== Rhodotorula toruloides RHTO_00126 Mitochondrial processing peptidase ==

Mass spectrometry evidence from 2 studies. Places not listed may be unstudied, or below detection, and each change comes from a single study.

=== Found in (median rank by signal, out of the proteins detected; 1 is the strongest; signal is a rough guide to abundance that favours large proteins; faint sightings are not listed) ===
cultured cells	no. 1800 of 3000 (2 studies, 1700 to 1900)

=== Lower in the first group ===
Rhodotorula toruloides CBS 14 cells grown in batch bioreactor cultures under nitrogen limitation | xylose vs glucose as sole carbon source | 2.3x (n=3)
Rhodotorula toruloides cells grown on xylose in batch bioreactors | 168 h late stationary phase vs 48 h exponential phase | 2.1x (n=3)